## Carboxypeptidase G2 (cpg2), Pseudomonas aeruginosa

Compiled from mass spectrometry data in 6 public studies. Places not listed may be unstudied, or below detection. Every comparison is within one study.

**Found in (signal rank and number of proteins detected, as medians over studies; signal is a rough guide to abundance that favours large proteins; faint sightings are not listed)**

• pellicle biofilm  no. 300 of 1800 (1 study)
• cultured cells  no. 1700 of 3900 (5 studies, 950 to 2400)

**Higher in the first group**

• Pseudomonas aeruginosa PAO1 cells | 10 µM D3 vs DMSO | 1.6-fold (n=4)

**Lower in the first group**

• Pseudomonas aeruginosa cultured in LB medium to early stationary phase | oxaborole-resistant mutant 5 vs wild type | 1.5-fold (n=4)
• Pseudomonas aeruginosa cultured in LB medium to early stationary phase | oxaborole-resistant mutant 10 vs wild type | 2.3-fold (n=4)
• Pseudomonas aeruginosa cultured in LB medium to early stationary phase | oxaborole-resistant mutant 11 vs wild type | 2.2-fold (n=4)